Title: Coiled-coil-helix-coiled-coil-helix domain-containing protein 7 (Chchd7), Mus musculus [Q8K2Q5]

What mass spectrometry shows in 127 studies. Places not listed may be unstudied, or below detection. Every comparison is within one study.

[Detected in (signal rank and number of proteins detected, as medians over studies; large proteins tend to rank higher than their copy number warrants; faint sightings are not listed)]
• intestinal epithelial cells | no. 1300 of 7300 (1 study)
• right ventricle | no. 1100 of 4800 (4 studies, 700 to 1400)
• left ventricle | no. 1200 of 4900 (4 studies, 730 to 1700)
• kidney tubules | no. 1300 of 6100 (2 studies, 1200 to 1500)
• glomerulus | no. 1700 of 7400 (2 studies, 1500 to 2000)
• small intestine | no. 1700 of 6000 (2 studies, 1600 to 1800)
• brown adipose tissue | no. 1500 of 4700 (7 studies, 860 to 2400)
• heart left ventricle | no. 1500 of 4200 (1 study)
• heart | no. 1400 of 4000 (26 studies, middle half 1000 to 1800)
• intestinal crypts | no. 1500 of 4100 (1 study)
• left atrium | no. 1700 of 5300 (2 studies, 1300 to 2100)
• right atrium | no. 1800 of 5500 (2 studies, 1400 to 2200)
• intestine | no. 2200 of 7800 (2 studies, 1700 to 2600)
• jejunum | no. 2500 of 7600 (2 studies, 2200 to 2700)
• skeletal muscle fibers | no. 1200 of 1800 (1 study)
• primary myoblasts | no. 2300 of 6000 (1 study)
• pancreatic cancer cells | no. 2600 of 7100 (1 study)
• cortex | no. 2600 of 6700 (1 study)
• cardiomyocytes | no. 2400 of 5800 (2 studies, 1500 to 3400)
• tibialis anterior muscle | no. 1700 of 2800 (1 study)
• soleus muscle | no. 2000 of 3800 (2 studies, 1700 to 2400)
• gastric epithelial cells | no. 2200 of 4400 (1 study)
• diaphragm | no. 2700 of 6100 (1 study)
• skeletal muscle | no. 2600 of 5600 (4 studies, 2200 to 4900)
• retina | no. 2700 of 6100 (3 studies, 2000 to 3100)
• small intestine epithelium | no. 2300 of 4200 (2 studies, 1900 to 2800)
• hepatocytes | no. 2600 of 5300 (2 studies, 1700 to 3500)
• cardiac outflow tract | no. 2900 of 6200 (1 study)
• colon epithelium (Mus musculus with Citrobacter rodentium) | no. 3200 of 6300 (1 study)
• hepatoma cells | no. 3700 of 8600 (1 study)
• muscle | no. 2400 of 3500 (1 study)
• kidney glomerulus | no. 3800 of 8800 (1 study)
• cerebral cortex | no. 3500 of 7200 (3 studies, 1600 to 6000)
• hippocampus | no. 3200 of 6000 (5 studies, 2600 to 4100)
• cecum | no. 2800 of 4200 (1 study)
• embryonic fibroblasts | no. 4000 of 8000 (6 studies, 2600 to 6200)
• kidney | no. 3600 of 6700 (11 studies, middle half 2700 to 4000)
• stomach | no. 4000 of 7700 (3 studies, 2300 to 4400)
• J774A.1 cells | no. 3600 of 5900 (1 study)
• immortalized bone marrow-derived macrophages | no. 3800 of 6300 (1 study)
• pancreas | no. 4100 of 7400 (2 studies, 3400 to 4800)
• liver | no. 3900 of 6400 (14 studies, middle half 3200 to 4100)
• striatum | no. 4100 of 7200 (2 studies, 2700 to 5600)
• colon epithelial cells | no. 4100 of 6800 (1 study)
• RAW264.7 cells | no. 3900 of 6200 (1 study)
• BV-2 cells | no. 4400 of 8100 (1 study)
• large intestine | no. 4200 of 7300 (1 study)
• brain | no. 4200 of 6800 (6 studies, 2400 to 7300)
• cortical neurons | no. 4700 of 8600 (1 study)
• peritoneal macrophages | no. 4300 of 6800 (1 study)
• colon | no. 5400 of 9400 (2 studies, 4500 to 6300)
• testis | no. 5300 of 8600 (1 study)
• glomeruli | no. 5800 of 9700 (1 study)
• posterior presomitic mesoderm | no. 5400 of 7800 (1 study)
• anterior presomitic mesoderm | no. 5400 of 7800 (1 study)
• blood progenitor cells | no. 5600 of 8300 (1 study)
• subcutaneous adipose tissue | no. 6000 of 8700 (1 study)

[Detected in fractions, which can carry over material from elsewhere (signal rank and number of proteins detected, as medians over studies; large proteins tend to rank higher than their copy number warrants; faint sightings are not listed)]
• heart, mitochondria | no. 410 of 2400 (2 studies, 210 to 610)
• heart, membranes | no. 530 of 2700 (1 study)
• brown adipose tissue, mitochondria | no. 840 of 4300 (1 study)
• kidney, nuclear extract | no. 1500 of 7200 (1 study)

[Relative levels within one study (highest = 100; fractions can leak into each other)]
• right ventricle 100, left ventricle 78, left atrium 37, right atrium 33
• heart 100, small intestine 71, kidney 30, skeletal muscle 29, down to large intestine 21

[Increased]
• LPS and IL-4 (24 h) vs naive — CD19+ B cells sorted from lymph nodes of adult C57BL/6 mice — 1.8-fold (n=3)
• TLR9 ligand added vs none, in wild-type B cells stimulated with anti-IgM and anti-CD40 — splenic CD23+ B cells from mice, purified and stimulated in vitro — 1.4-fold (n=4)
• anti-CD40 (40 h) vs naive — B cells purified from lymph nodes of adult C57BL/6 mice — 1.7-fold (n=3)
• anti-CD40 + IL-4 (40 h) vs naive — B cells purified from lymph nodes of adult C57BL/6 mice — 2.1-fold (n=3)
• anti-IgM (40 h) vs naive — B cells purified from lymph nodes of adult C57BL/6 mice — 1.9-fold (n=3)
• anti-IgM + anti-CD40 (40 h) vs naive — B cells purified from lymph nodes of adult C57BL/6 mice — 2.7-fold (n=3); this study has 2 more such comparisons
• voluntary wheel running vs sedentary, male mice at ZT4 — biceps femoris muscle of young mice — 1.7-fold (n=3)
• voluntary wheel running vs sedentary, male mice at ZT16 — biceps femoris muscle of young mice — 1.6-fold (n=3)
• 4 weeks vs 1 week of age — brain of C57BL/6J mice — 1.8-fold (n=9)
• CD3/CD28 activation for 24 h vs non-stimulated, empty vector — primary CD4+ T cells from mice transduced with an empty vector — 1.6-fold (n=4)
• CD3/CD28 activation for 48 h vs non-stimulated, empty vector — primary CD4+ T cells from mice transduced with an empty vector — 2-fold (n=4)
• CYLD-deficient vs wild-type, day 3 of reprogramming — mouse embryonic fibroblasts and early iPSC colonies during reprogramming with Yamanaka factors — 1.7-fold (n=3)
• CYLD-deficient vs wild-type, day 4 of reprogramming — mouse embryonic fibroblasts and early iPSC colonies during reprogramming with Yamanaka factors — 1.7-fold (n=3)
• Lrrc58 siRNA B vs scramble siRNA — primary hepatocytes isolated from mouse liver, cultured — 1.3-fold (n=5)
• 4 weeks vs 1 week of age — kidney of C57BL/6J mice — 1.8-fold (n=10)
• Lrrc58 knockdown vs scramble shRNA — liver of adult male C57BL/6J mice — 1.8-fold (n=7)
• cold (5 °C) vs thermoneutral (30 °C), 3 weeks — subcutaneous white adipose tissue of male C57BL/6J mice — 4.4-fold (n=5)

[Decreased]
• germline Ucp1 knockout vs wild type — brown adipose tissue of adult mice — 1.9-fold (n=8)
• high-fat diet vs normal chow diet — interscapular brown adipose tissue of mice — 1.4-fold (n=4)
• Emc3 knockout vs floxed control — brown adipose tissue of mice — 1.6-fold (n=3)
• Usp30 knockout vs wild type, IL-2 maintained — in vitro activated cytotoxic T lymphocytes from mouse, maintained in IL-2 — 9.6-fold (n=4)
• Usp30 knockout vs wild type, both restimulated with anti-CD3 for 4.5 h — in vitro activated cytotoxic T lymphocytes from mouse, maintained in IL-2 — 12-fold (n=4)
• Usp30 knockout vs wild type, both restimulated with anti-CD3 for 4.5 h plus cycloheximide — in vitro activated cytotoxic T lymphocytes from mouse, maintained in IL-2 — 15-fold (n=4)
• day 3 vs day 0 of reprogramming, CYLD-deficient — mouse embryonic fibroblasts and early iPSC colonies during reprogramming with Yamanaka factors — 1.5-fold (n=3)
• Ssbp1 knockout vs control — ultrapure mitochondria isolated from hearts of 17-week-old mice — 1.9-fold (n=5)
• heterozygous Chchd10 mutant knock-in vs wild type — heart tissue of mice — 2-fold (n=4)
• Polrmt knockout vs control — Percoll-purified mitochondria from hearts of mice — 1.6-fold (n=9)
• Lrpprc knockout vs control — Percoll-purified mitochondria from hearts of mice — 2.9-fold (n=3)
• Twnk knockout vs control — Percoll-purified mitochondria from hearts of mice — 1.7-fold (n=3)
• AAV wild-type Rbm20 vs PBS, in wild-type mice — hearts of mice — 1.5-fold (n=4)
• Rbm20-R636Q homozygous (DCM) vs wild type, both given PBS — hearts of mice — 1.6-fold (n=4)
• LPS (24 h) vs untreated, in Kdm5b knockout cells — immortalized adult-derived mouse microglial (IMG) cells — 2.2-fold (n=3)
• Stard7 intestinal epithelial knockout vs Stard7 floxed control, in Apc+/Min mice — intestinal crypts from 100-day-old Apc+/Min mice — 1.8-fold (n=5)
• liver-specific Uox knockout vs control — kidney of mice with hepatocyte-specific Uox deletion and control mice — 1.8-fold (n=6)
• Pkp2 conditional knockout vs control — right ventricle of mice — 1.8-fold (n=5)
• hypoxia vs normoxia, wild type — murine T cells — 1.7-fold (n=4)

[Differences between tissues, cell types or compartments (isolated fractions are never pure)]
• kidney vs brain — Mus musculus — 2.1-fold higher (n=2)
• kidney vs liver, ZT4 — Mus musculus nuclear extract — 6.3-fold higher (n=3)
• kidney vs liver, ZT7 — Mus musculus nuclear extract — 4.9-fold higher (n=3)
• left atrium vs left ventricle — heart tissue of mice — 2.1-fold lower (n=3)
• right atrium vs right ventricle — heart tissue of mice — 3-fold lower (n=3)
• epithelial cell-enriched fraction vs whole jejunum tissue — Mus musculus — 2.3-fold higher (n=9)